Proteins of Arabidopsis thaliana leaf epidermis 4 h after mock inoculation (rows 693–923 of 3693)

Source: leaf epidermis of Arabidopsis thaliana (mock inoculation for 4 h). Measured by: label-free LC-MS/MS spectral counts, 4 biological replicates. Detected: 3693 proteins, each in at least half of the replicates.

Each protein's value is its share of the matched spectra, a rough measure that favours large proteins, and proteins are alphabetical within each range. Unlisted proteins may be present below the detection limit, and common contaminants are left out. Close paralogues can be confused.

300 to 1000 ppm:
gene	protein name
ABCC1	ABC transporter C family member 1
ACCT2	Acetyl-CoA acetyltransferase 2
ACLB-2	ATP-citrate synthase beta chain protein 2
ACS	Acetyl-coenzyme A synthetase, chloroplastic/glyoxysomal
ACX4	Acyl-coenzyme A oxidase 4, peroxisomal
AGAL2	Alpha-galactosidase 2
AKR2B	Ankyrin repeat domain-containing protein 2B
ALDH6B2	Methylmalonate-semialdehyde dehydrogenase [acylating], mitochondrial
ANN4	Annexin D4
APP2	Aminopeptidase P2
ASA1	Anthranilate synthase alpha subunit 1, chloroplastic
At1g04430	Probable methyltransferase PMT8
At1g05350	Ubiquitin-like modifier-activating enzyme 5
At1g06690	Uncharacterized oxidoreductase At1g06690, chloroplastic
At1g26850	Probable methyltransferase PMT2
At1g29470	Probable methyltransferase PMT24
At1g33610	Leucine-rich repeat (LRR) family protein
At1g33811	GDSL esterase/lipase At1g33811
At1g49750	Leucine-rich repeat (LRR) family protein
At1g55450	S-adenosyl-L-methionine-dependent methyltransferases superfamily protein
At1g56190	Phosphoglycerate kinase 2, chloroplastic
At1g60420	Probable nucleoredoxin 1
At1g76140	Prolyl oligopeptidase family protein
At1g78820	EP1-like glycoprotein 1
At2g03980	GDSL esterase/lipase At2g03980
At2g19940	Probable N-acetyl-gamma-glutamyl-phosphate reductase, chloroplastic
At2g21530	SMAD/FHA domain-containing protein
At2g21620	Adenine nucleotide alpha hydrolases-like superfamily protein
At2g25970	KH domain-containing protein
At2g27680	NAD(P)-linked oxidoreductase superfamily protein
At2g44920	Thylakoid lumenal 15 kDa protein 1, chloroplastic
At3g02760	Histidine--tRNA ligase, cytoplasmic
At3g12260	NADH dehydrogenase [ubiquinone] 1 alpha subcomplex subunit 6
At3g13860	Chaperonin CPN60-like 2, mitochondrial
At3g17020	Adenine nucleotide alpha hydrolases-like superfamily protein
At3g45190	SIT4 phosphatase-associated family protein
At3g54440	glycoside hydrolase family 2 protein
At3g61260	Uncharacterized protein At3g61260
At4g16260	Probable glucan endo-1,3-beta-glucosidase At4g16260
At4g17470	alpha/beta-Hydrolases superfamily protein
At4g18030	Probable methyltransferase PMT14
At4g19880	Glutathione S-transferase family protein
At4g22670	FAM10 family protein At4g22670
At4g29120	Probable 3-hydroxyisobutyrate dehydrogenase-like 1, mitochondrial
At5g06290	2-Cys peroxiredoxin BAS1-like, chloroplastic
At5g11200	DEAD/DEAH box RNA helicase family protein
At5g13200	GEM-like protein 5
At5g14260	Rubisco methyltransferase family protein
At5g19510	Elongation factor 1-beta 2
At5g26710	Glutamate--tRNA ligase, cytoplasmic
At5g38660	acclimation of photosynthesis to environment
At5g39570	Uncharacterized protein At5g39570
At5g45950	GDSL esterase/lipase At5g45950
At5g63680	Pyruvate kinase family protein
At5g64430	Octicosapeptide/Phox/Bem1p family protein
BAM3	Beta-amylase 3, chloroplastic
BCA4	Beta carbonic anhydrase 4
BCHC2	BEACH domain-containing protein C2
BGAL9	Beta-galactosidase 9
BGLU16	Beta-glucosidase 16
BOU	Mitochondrial carnitine/acylcarnitine carrier-like protein
BRR2A	DExH-box ATP-dependent RNA helicase DExH12
BSL2	Serine/threonine-protein phosphatase BSL2
BXL4	Beta-D-xylosidase 4
CARA	Carbamoyl phosphate synthase small chain, chloroplastic
CCH	Copper transport protein CCH
CCOAOMT1	Caffeoyl-CoA O-methyltransferase 1
CCT4	T-complex protein 1 subunit delta
CHLD	Magnesium-chelatase subunit ChlD, chloroplastic
CINV1	Alkaline/neutral invertase CINV1
CLB	Calcium-dependent lipid-binding protein
CLPR3	ATP-dependent Clp protease proteolytic subunit-related protein 3, chloroplastic
CLPT1	ATP-dependent Clp protease ATP-binding subunit CLPT1, chloroplastic
COX6B-1	Cytochrome c oxidase subunit 6b-1
CP12-2	Calvin cycle protein CP12-2, chloroplastic
CRK10	Cysteine-rich receptor-like protein kinase 10
CRT3	Calreticulin-3
CSY4	Citrate synthase 4, mitochondrial
CURT1A	Protein CURVATURE THYLAKOID 1A, chloroplastic
CYFBP	Fructose-1,6-bisphosphatase, cytosolic
CYN	Cyanate hydratase
CYOP	Probable cytosolic oligopeptidase A
CYP18-3	Peptidyl-prolyl cis-trans isomerase CYP18-3
CYP37	Peptidyl-prolyl cis-trans isomerase CYP37, chloroplastic
CYTB5-E	Cytochrome b5 isoform E
DBP	Remorin
DCD	Bifunctional D-cysteine desulfhydrase/1-aminocyclopropane-1-carboxylate deaminase, mitochondrial
DDI1	Protein DNA-DAMAGE INDUCIBLE 1
DHAR2	Glutathione S-transferase DHAR2
DHS2	Phospho-2-dehydro-3-deoxyheptonate aldolase 2, chloroplastic
DRP1A	Phragmoplastin DRP1A
DSK2A	Ubiquitin domain-containing protein DSK2a
DXR	1-deoxy-D-xylulose 5-phosphate reductoisomerase, chloroplastic
EBM	Mannosylglycoprotein endo-beta-mannosidase
EDD1	Glycine--tRNA ligase, chloroplastic/mitochondrial 2
EIF4B2	Eukaryotic translation initiation factor 4B2
EIF4G	Eukaryotic translation initiation factor 4G
EMB1144	Chorismate synthase, chloroplastic
ERD7	Protein EARLY-RESPONSIVE TO DEHYDRATION 7, chloroplastic
FAB2	Stearoyl-[acyl-carrier-protein] 9-desaturase 7, chloroplastic
FFC	Signal recognition particle subunit SRP54, chloroplastic
FLA13	Fasciclin-like arabinogalactan protein 13
FLA9	Fasciclin-like arabinogalactan protein 9
FMT	Clustered mitochondria protein
FOLD2	Bifunctional protein FolD 2
FQR1	NAD(P)H dehydrogenase (quinone) FQR1
FTSH1	ATP-dependent zinc metalloprotease FTSH 1, chloroplastic
G6PD5	Glucose-6-phosphate 1-dehydrogenase 5, cytoplasmic
GAMMACAL1	Gamma carbonic anhydrase-like 1, mitochondrial
GAPA2	Glyceraldehyde-3-phosphate dehydrogenase GAPA2, chloroplastic
GDI2	Guanosine nucleotide diphosphate dissociation inhibitor 2
GGT1	Glutathione hydrolase 1
GLPK	Glycerol kinase
GLYR1	Glyoxylate/succinic semialdehyde reductase 1
GPX1	Phospholipid hydroperoxide glutathione peroxidase 1, chloroplastic
GRF2	14-3-3-like protein GF14 omega
GRF7	14-3-3-like protein GF14 nu
GRF8	14-3-3-like protein G-BOX factor 14 kappa
GRF9	14-3-3-like protein GF14 mu
GSTF7	Glutathione S-transferase F7
GSTU20	Glutathione S-transferase U20
HIPL1	HIPL1 protein
HS1	Stress-response A/B barrel domain-containing protein HS1
HSP70-17	Heat shock 70 kDa protein 17
IDH1	Isocitrate dehydrogenase [NAD] regulatory subunit 1, mitochondrial
IDH5	Isocitrate dehydrogenase [NAD] catalytic subunit 5, mitochondrial
ILA	Protein ILITYHIA
IMDH1	3-isopropylmalate dehydrogenase 1, chloroplastic
IMPA2	Importin subunit alpha-2
IPMS1	2-isopropylmalate synthase 1, chloroplastic
IPS2	Inositol-3-phosphate synthase isozyme 2
JAL23	Jacalin-related lectin 23
LHCA1	Chlorophyll a-b binding protein 6, chloroplastic
LHCB3	Chlorophyll a-b binding protein 3, chloroplastic
LTP1	Non-specific lipid-transfer protein 1
LTPG6	Non-specific lipid transfer protein GPI-anchored 6
MES2	Methylesterase 2
MFP2	Peroxisomal fatty acid beta-oxidation multifunctional protein MFP2
MIRO1	Mitochondrial Rho GTPase 1
MPH1	Protein MAINTENANCE OF PSII UNDER HIGH LIGHT 1
MPK4	Mitogen-activated protein kinase 4
MSRB2	Peptide methionine sulfoxide reductase B2, chloroplastic
NAA15	N-terminal acetyltransferase A complex auxiliary subunit NAA15
ndhS	NAD(P)H-quinone oxidoreductase subunit S, chloroplastic
NIT3	Nitrilase 3
NLP3	Omega-amidase, chloroplastic
NRS/ER	Bifunctional dTDP-4-dehydrorhamnose 3,5-epimerase/dTDP-4-dehydrorhamnose reductase
NTR2	Thioredoxin reductase 2
OHP2	Light-harvesting complex-like protein OHP2, chloroplastic
PAA2	Proteasome subunit alpha type-6-B
PAB4	Polyadenylate-binding protein 4
PAD1	Proteasome subunit alpha type-7-A
PAE7	Pectin acetylesterase 7
PAP1	Probable plastid-lipid-associated protein 1, chloroplastic
PAP4	Probable plastid-lipid-associated protein 4, chloroplastic
PAT	Bifunctional aspartate aminotransferase and glutamate/aspartate-prephenate aminotransferase
PBC1	Proteasome subunit beta type-3-A
PBG1	Proteasome subunit beta type-4
PDC2	Pyruvate decarboxylase 2
PDS	15-cis-phytoene desaturase, chloroplastic/chromoplastic
PER42	Peroxidase 42
petD	Cytochrome b6-f complex subunit 4
PFK7	ATP-dependent 6-phosphofructokinase 7
PFP-BETA1	Pyrophosphate--fructose 6-phosphate 1-phosphotransferase subunit beta 1
PHB1	Prohibitin-1, mitochondrial
PHB4	Prohibitin-4, mitochondrial
PHOT2	Phototropin-2
PIP2-1	Aquaporin PIP2-1
PK	Pyridoxal kinase
PLAT2	PLAT domain-containing protein 2
PMDH1	Malate dehydrogenase 1, peroxisomal
PPC3-1.2	Probable protein phosphatase 2C 20
PPI1	Proton pump-interactor 1
PRP39-1	Pre-mRNA-processing factor 39-1
psbE	Cytochrome b559 subunit alpha
PSL5	Probable glucan 1,3-alpha-glucosidase
RBCS-1B	Ribulose bisphosphate carboxylase small subunit 1B, chloroplastic
RBG7	Glycine-rich RNA-binding protein 7
RER4	Protein RETICULATA-RELATED 4, chloroplastic
RGP1	UDP-arabinopyranose mutase 1
RH38	DEAD-box ATP-dependent RNA helicase 38
RPL1	Large ribosomal subunit protein uL1c
RPL11	Large ribosomal subunit protein uL11c
RPL11A	Large ribosomal subunit protein uL5z
RPL12A	Large ribosomal subunit protein bL12cz
RPL13B	Large ribosomal subunit protein eL13z
RPL18AB	Large ribosomal subunit protein eL20y
RPL18B	Large ribosomal subunit protein eL18y
RPL5	Large ribosomal subunit protein uL5c
RPL7B	Large ribosomal subunit protein uL30y
RPL7C	Large ribosomal subunit protein uL30x
RPN7	26S proteasome non-ATPase regulatory subunit 6 homolog
RPS13A	Small ribosomal subunit protein uS15z
RPS14A	Small ribosomal subunit protein uS11z
RPS18A	Small ribosomal subunit protein uS13z/uS13y/uS13x
RPS2C	Small ribosomal subunit protein uS5x
RPS6B	Small ribosomal subunit protein eS6y
RPT5A	26S proteasome regulatory subunit 6A homolog A
SAL1	3'(2'),5'-bisphosphate nucleotidase 1
SBP2	Selenium-binding protein 2
SDH	Sorbitol dehydrogenase
SDP6	Glycerol-3-phosphate dehydrogenase SDP6, mitochondrial
SEC8	Exocyst complex component SEC8
SNX1	Sorting nexin 1
SPDSYN1	Spermidine synthase 1
SPP2	Probable sucrose-phosphatase 2
SUR1	S-alkyl-thiohydroximate lyase SUR1
SYP121	Syntaxin-121
SYT1	Synaptotagmin-1
TIC40	Protein TIC 40, chloroplastic
TIF3B1	Eukaryotic translation initiation factor 3 subunit B
TIF3E1	Eukaryotic translation initiation factor 3 subunit E
TL17	Thylakoid lumenal 17.4 kDa protein, chloroplastic
TMN12	Transmembrane 9 superfamily member 12
TOC75-3	Protein TOC75-3, chloroplastic
TPL	Protein TOPLESS
TRX5	Thioredoxin H5
TS1	Threonine synthase 1, chloroplastic
TSB1	Tryptophan synthase beta chain 1, chloroplastic
TUBB8	Tubulin beta-8 chain
UBC36	Ubiquitin-conjugating enzyme E2 36
UGT72B1	UDP-glycosyltransferase 72B1
UGT88A1	UDP-glycosyltransferase 88A1
UPP	Uracil phosphoribosyltransferase, chloroplastic
VDAC1	Mitochondrial outer membrane protein porin 1
VEP1	3-oxo-Delta(4,5)-steroid 5-beta-reductase
VHA-d1	V-type proton ATPase subunit d1
VIPP1	Membrane-associated protein VIPP1, chloroplastic
VTE3	2-methyl-6-phytyl-1,4-hydroquinone methyltransferase, chloroplastic
XTH24	Xyloglucan endotransglucosylase/hydrolase protein 24
ZDS1	Zeta-carotene desaturase, chloroplastic/chromoplastic